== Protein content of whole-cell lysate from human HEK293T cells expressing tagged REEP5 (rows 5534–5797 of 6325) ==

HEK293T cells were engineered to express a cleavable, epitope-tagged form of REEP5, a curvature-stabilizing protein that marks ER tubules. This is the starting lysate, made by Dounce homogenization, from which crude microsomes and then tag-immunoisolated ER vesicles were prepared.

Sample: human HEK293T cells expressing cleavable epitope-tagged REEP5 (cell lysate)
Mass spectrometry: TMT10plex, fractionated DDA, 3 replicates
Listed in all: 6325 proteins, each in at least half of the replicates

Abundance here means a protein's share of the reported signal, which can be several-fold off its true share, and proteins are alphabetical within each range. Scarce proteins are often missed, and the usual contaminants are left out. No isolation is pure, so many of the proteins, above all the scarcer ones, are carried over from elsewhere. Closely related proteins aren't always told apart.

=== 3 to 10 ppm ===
Gene,Description
ABCB7,"Iron-sulfur clusters transporter ABCB7, mitochondrial"
ABRAXAS2,BRISC complex subunit Abraxas 2
ACVR2B,Activin receptor type-2B
ADARB1,Double-stranded RNA-specific editase 1
ADGRL3,Adhesion G protein-coupled receptor L3
AFTPH,Aftiphilin
AHDC1,Transcription factor Gibbin
AKR1A1,Aldo-keto reductase family 1 member A1
ARB2A,Cotranscriptional regulator ARB2A
ARHGEF26,Rho guanine nucleotide exchange factor 26
ARID3B,AT-rich interactive domain-containing protein 3B
ARSB,Arylsulfatase B
ASXL1,Polycomb group protein ASXL1
ATP5MG,"ATP synthase F(0) complex subunit g, mitochondrial"
ATP8A1,Phospholipid-transporting ATPase IA
ATXN7,Ataxin-7
B4GALNT3,"Beta-1,4-N-acetylgalactosaminyltransferase 3"
BCAM,Basal cell adhesion molecule
BCAR1,Breast cancer anti-estrogen resistance protein 1
BFAR,Bifunctional apoptosis regulator
BLTP1,Bridge-like lipid transfer protein family member 1
BMPR1A,Bone morphogenetic protein receptor type-1A
BMPR1B,Bone morphogenetic protein receptor type-1B
C19orf47,Uncharacterized protein C19orf47
CALCOCO1,Calcium-binding and coiled-coil domain-containing protein 1
CCDC102A,Coiled-coil domain-containing protein 102A
CCDC127,Coiled-coil domain-containing protein 127
CCDC66,Coiled-coil domain-containing protein 66
CCNY,Cyclin-Y
CCNYL1,Cyclin-Y-like protein 1
CDYL,Chromodomain Y-like protein
CELF1,CUGBP Elav-like family member 1
CFAP20,Cilia- and flagella-associated protein 20
CHMP3,Charged multivesicular body protein 3
CIAO1,Probable cytosolic iron-sulfur protein assembly protein CIAO1
CILP2,Cartilage intermediate layer protein 2
CLEC16A,Protein CLEC16A
CLN3,Battenin
CLSTN3,Calsyntenin-3
CLUAP1,Clusterin-associated protein 1
CNOT6,CCR4-NOT transcription complex subunit 6
CRAMP1,Protein cramped-like
CRLF1,Cytokine receptor-like factor 1
CRLF3,Cytokine receptor-like factor 3
CSGALNACT2,Chondroitin sulfate N-acetylgalactosaminyltransferase 2
CYLD,Ubiquitin carboxyl-terminal hydrolase CYLD
CYP2J2,Cytochrome P450 2J2
DACH1,Dachshund homolog 1
DCP1B,mRNA-decapping enzyme 1B
DIS3L2,DIS3-like exonuclease 2
DMXL2,DmX-like protein 2
DOCK5,Dedicator of cytokinesis protein 5
DPH1,2-(3-amino-3-carboxypropyl)histidine synthase subunit 1
DPY19L4,Probable C-mannosyltransferase DPY19L4
DROSHA,Ribonuclease 3
DSCC1,Sister chromatid cohesion protein DCC1
DUSP9,Dual specificity protein phosphatase 9
ECSIT,"Evolutionarily conserved signaling intermediate in Toll pathway, mitochondrial"
EFCAB14,EF-hand calcium-binding domain-containing protein 14
ELF1,ETS-related transcription factor Elf-1
EMB,Embigin
ENTPD5,Nucleoside diphosphate phosphatase ENTPD5
EVI5L,EVI5-like protein
EZH2,Histone-lysine N-methyltransferase EZH2
FAM171A1,Protein FAM171A1
FAM193B,Protein FAM193B
FAM204A,Protein FAM204A
FAM234B,Protein FAM234B
FAM76A,Protein FAM76A
FANCG,Fanconi anemia group G protein
FARS2,"Phenylalanine--tRNA ligase, mitochondrial"
FBXL18,F-box/LRR-repeat protein 18
FLAD1,FAD synthase
FRMD6,FERM domain-containing protein 6
FZD3,Frizzled-3
GALNT1,Polypeptide N-acetylgalactosaminyltransferase 1
GALNT7,N-acetylgalactosaminyltransferase 7
GATC,"Glutamyl-tRNA(Gln) amidotransferase subunit C, mitochondrial"
GIT1,ARF GTPase-activating protein GIT1
GLI2,Zinc finger protein GLI2
GLT8D1,Glycosyltransferase 8 domain-containing protein 1
GMIP,GEM-interacting protein
GOLPH3,Golgi phosphoprotein 3
GPATCH2,G patch domain-containing protein 2
GPSM1,G-protein-signaling modulator 1
GSTZ1,Maleylacetoacetate isomerase
GTF2A1,Transcription initiation factor IIA subunit 1
GUCY1B1,Guanylate cyclase soluble subunit beta-1
HDAC3,Histone deacetylase 3
HECTD3,E3 ubiquitin-protein ligase HECTD3
HECW2,E3 ubiquitin-protein ligase HECW2
IFIT1,Antiviral innate immune response effector IFIT1
IFT88,Intraflagellar transport protein 88 homolog
ITPRIPL1,"Inositol 1,4,5-trisphosphate receptor-interacting protein-like 1"
IVNS1ABP,Influenza virus NS1A-binding protein
JARID2,Protein Jumonji
KIF13A,Kinesin-like protein KIF13A
KLHL15,Kelch-like protein 15
KLRG2,Killer cell lectin-like receptor subfamily G member 2
L3MBTL3,Lethal(3)malignant brain tumor-like protein 3
LIMD1,LIM domain-containing protein 1
LIN37,Protein lin-37 homolog
LMF2,Lipase maturation factor 2
LRFN1,Leucine-rich repeat and fibronectin type III domain-containing protein 1
LRP8,Low-density lipoprotein receptor-related protein 8
LTN1,E3 ubiquitin-protein ligase listerin
MAN2B2,Epididymis-specific alpha-mannosidase
MAP3K7,Mitogen-activated protein kinase kinase kinase 7
MARCHF5,E3 ubiquitin-protein ligase MARCHF5
MATK,Megakaryocyte-associated tyrosine-protein kinase
MCL1,Induced myeloid leukemia cell differentiation protein Mcl-1
MCM8,DNA helicase MCM8
MEAK7,MTOR-associated protein MEAK7
MECOM,Histone-lysine N-methyltransferase MECOM
METTL1,tRNA (guanine-N(7)-)-methyltransferase
MFGE8,Lactadherin
MFSD9,Major facilitator superfamily domain-containing protein 9
MICAL1,[F-actin]-monooxygenase MICAL1
MINDY3,Ubiquitin carboxyl-terminal hydrolase MINDY-3
MRPL14,Large ribosomal subunit protein uL14m
MRPS30,Large ribosomal subunit protein mL65
MUL1,Mitochondrial ubiquitin ligase activator of NFKB 1
MYBL2,Myb-related protein B
N4BP2,NEDD4-binding protein 2
NADSYN1,Glutamine-dependent NAD(+) synthetase
NAGPA,N-acetylglucosamine-1-phosphodiester alpha-N-acetylglucosaminidase
NBR1,Next to BRCA1 gene 1 protein
NDFIP1,NEDD4 family-interacting protein 1
NDST2,Bifunctional heparan sulfate N-deacetylase/N-sulfotransferase 2
NEK2,Serine/threonine-protein kinase Nek2
NELL2,Protein kinase C-binding protein NELL2
NFIA,Nuclear factor 1 A-type
NKTR,NK-tumor recognition protein
NLRX1,NLR family member X1
NUMBL,Numb-like protein
OCA2,P protein
ODF2L,Protein BCAP
OGG1,N-glycosylase/DNA lyase
OSBP2,Oxysterol-binding protein 2
OTUD5,OTU domain-containing protein 5
PAFAH2,"Platelet-activating factor acetylhydrolase 2, cytoplasmic"
PALM,Paralemmin-1
PALM3,Paralemmin-3
PANK3,Pantothenate kinase 3
PCIF1,mRNA (2'-O-methyladenosine-N(6)-)-methyltransferase
PCNX1,Pecanex-like protein 1
PGS1,"CDP-diacylglycerol--glycerol-3-phosphate 3-phosphatidyltransferase, mitochondrial"
PHIP,PH-interacting protein
PIGP,Phosphatidylinositol N-acetylglucosaminyltransferase subunit P
PIK3CA,"Phosphatidylinositol 4,5-bisphosphate 3-kinase catalytic subunit alpha isoform"
PIK3CB,"Phosphatidylinositol 4,5-bisphosphate 3-kinase catalytic subunit beta isoform"
PLAT,Tissue-type plasminogen activator
PLCD1,"1-phosphatidylinositol 4,5-bisphosphate phosphodiesterase delta-1"
PLD2,Phospholipase D2
PLXNA3,Plexin-A3
POC1A,POC1 centriolar protein homolog A
POLE3,DNA polymerase epsilon subunit 3
PPP1R18,Phostensin
PRKCE,Protein kinase C epsilon type
PTEN,"Phosphatidylinositol 3,4,5-trisphosphate 3-phosphatase and dual-specificity protein phosphatase PTEN"
PTPRJ,Receptor-type tyrosine-protein phosphatase eta
PYM1,Partner of Y14 and mago
RAB11FIP4,Rab11 family-interacting protein 4
RAP2C,Ras-related protein Rap-2c
RASSF1,Ras association domain-containing protein 1
RCE1,CAAX prenyl protease 2
REL,Proto-oncogene c-Rel
RETREG2,Reticulophagy regulator 2
RFWD3,E3 ubiquitin-protein ligase RFWD3
RFX5,DNA-binding protein RFX5
RHBDF2,Inactive rhomboid protein 2
RMND5B,E3 ubiquitin-protein transferase RMND5B
RNF145,RING finger protein 145
RNF8,E3 ubiquitin-protein ligase RNF8
ROBO2,Roundabout homolog 2
SCAPER,S phase cyclin A-associated protein in the endoplasmic reticulum
SCRN2,Secernin-2
SCYL3,Protein-associating with the carboxyl-terminal domain of ezrin
SEC22A,Vesicle-trafficking protein SEC22a
SENP5,Sentrin-specific protease 5
SFI1,Protein SFI1 homolog
SFXN4,Sideroflexin-4
SHARPIN,Sharpin
SLC38A10,Solute carrier family 38 member 10
SLC9A7,Sodium/hydrogen exchanger 7
SOX9,Transcription factor SOX-9
SPARC,SPARC
SPC24,Kinetochore protein Spc24
SPG7,Mitochondrial inner membrane m-AAA protease component paraplegin
SPOUT1,28S rRNA (uridine-N(3))-methyltransferase
SRP19,Signal recognition particle 19 kDa protein
STARD3,StAR-related lipid transfer protein 3
STK38,Serine/threonine-protein kinase 38
SUGP1,SURP and G-patch domain-containing protein 1
TAB2,TGF-beta-activated kinase 1 and MAP3K7-binding protein 2
TAMM41,"Phosphatidate cytidylyltransferase, mitochondrial"
TANK,TRAF family member-associated NF-kappa-B activator
TATDN2,3'-5' RNA nuclease TATDN2
TBC1D23,TBC1 domain family member 23
TCEAL4,Transcription elongation factor A protein-like 4
TCTN2,Tectonic-2
TCTN3,Tectonic-3
TGOLN2,Trans-Golgi network integral membrane protein 2
TLCD1,TLC domain-containing protein 1
TMEM168,Transmembrane protein 168
TMEM230,Transmembrane protein 230
TMEM59,Transmembrane protein 59
TMEM68,DGAT1/2-independent enzyme synthesizing storage lipids
TMEM9B,Transmembrane protein 9B
TNKS,Poly [ADP-ribose] polymerase tankyrase-1
TRIM11,E3 ubiquitin-protein ligase TRIM11
TRIM5,Tripartite motif-containing protein 5
TRIM65,E3 ubiquitin-protein ligase TRIM65
TSPAN6,Tetraspanin-6
TST,Thiosulfate sulfurtransferase
TTC39C,Tetratricopeptide repeat protein 39C
TUT1,Speckle targeted PIP5K1A-regulated poly(A) polymerase
TYRO3,Tyrosine-protein kinase receptor TYRO3
UBN1,Ubinuclein-1
UBXN2B,UBX domain-containing protein 2B
UQCC1,Ubiquinol-cytochrome c reductase complex assembly factor 1
VAV3,Guanine nucleotide exchange factor VAV3
VPS41,Vacuolar protein sorting-associated protein 41 homolog
VRK3,Serine/threonine-protein kinase VRK3
WDTC1,WD and tetratricopeptide repeats protein 1
YIPF1,Protein YIPF1
ZC3HAV1L,Zinc finger CCCH-type antiviral protein 1-like
ZCRB1,Zinc finger CCHC-type and RNA-binding motif-containing protein 1
ZFP64,Zinc finger protein 64
ZKSCAN1,Zinc finger protein with KRAB and SCAN domains 1
ZNF148,Zinc finger protein 148
ZNF292,Zinc finger protein 292
ZNF337,Zinc finger protein 337
ZNF428,Zinc finger protein 428
ZNF511,Zinc finger protein 511
ZNF518A,Zinc finger protein 518A
ZNF624,Zinc finger protein 624
ZNF652,Zinc finger protein 652
ZNF700,Zinc finger protein 700
ZSCAN21,Zinc finger and SCAN domain-containing protein 21
ZXDC,Zinc finger protein ZXDC

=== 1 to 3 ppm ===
Gene,Protein
BCKDK,Branched-chain alpha-ketoacid dehydrogenase kinase
BTBD9,BTB/POZ domain-containing protein 9
C1orf43,Protein C1orf43
CHMP4A,Charged multivesicular body protein 4a
CNOT8,CCR4-NOT transcription complex subunit 8
CNTROB,Centrobin
DDHD2,Triacylglycerol hydrolase DDHD2
DUS1L,tRNA-dihydrouridine(16/17) synthase [NAD(P)(+)]-like
EEPD1,Endonuclease/exonuclease/phosphatase family domain-containing protein 1
GALNT16,Polypeptide N-acetylgalactosaminyltransferase 16
GINS2,DNA replication complex GINS protein PSF2
GNPTAB,N-acetylglucosamine-1-phosphotransferase subunits alpha/beta
GSTCD,Glutathione S-transferase C-terminal domain-containing protein
GTPBP8,GTP-binding protein 8
H1-5,Histone H1.5
PCGF5,Polycomb group RING finger protein 5
PDZD11,PDZ domain-containing protein 11
POLK,DNA polymerase kappa
POU2F1,"POU domain, class 2, transcription factor 1"
RAP1GAP,Rap1 GTPase-activating protein 1
RELT,Tumor necrosis factor receptor superfamily member 19L
SPRYD3,SPRY domain-containing protein 3
VPS8,Vacuolar protein sorting-associated protein 8 homolog